Title: KLC4 – kinesin light chain 4, Equus caballus [ENSECAP00000020087]

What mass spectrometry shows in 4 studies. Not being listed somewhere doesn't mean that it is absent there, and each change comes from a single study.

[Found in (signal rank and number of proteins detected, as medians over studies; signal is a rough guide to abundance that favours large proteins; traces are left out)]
myofibroblasts; no. 830 of 3200 (1 study)
right atrium; no. 1900 of 4800 (1 study)
right ventricle; no. 2100 of 4600 (1 study)
superficial digital flexor tendon; no. 2200 of 4600 (1 study)
left ventricle; no. 2200 of 4500 (1 study)
left atrium; no. 2100 of 3800 (2 studies, 2000 to 2100)
common digital extensor tendon; no. 2200 of 3800 (1 study)